**C4B63_4g77 (Uncharacterized protein), Trypanosoma cruzi**

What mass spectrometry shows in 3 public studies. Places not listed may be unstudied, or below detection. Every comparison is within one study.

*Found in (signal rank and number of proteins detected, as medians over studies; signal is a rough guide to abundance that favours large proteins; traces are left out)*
trypomastigotes; #720 of 2300 (1 study)

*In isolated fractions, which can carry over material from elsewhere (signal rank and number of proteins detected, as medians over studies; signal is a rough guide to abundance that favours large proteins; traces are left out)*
cultured cells, soluble fraction; #540 of 2000 (1 study)

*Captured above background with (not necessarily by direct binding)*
tag pull-downs from Trypanosoma cruzi Dm28c epimastigotes expressing GFP-tagged proteins; eIF4E3-GFP pull-down vs GFP alone, nutritional stress: 3.5-fold (n=3)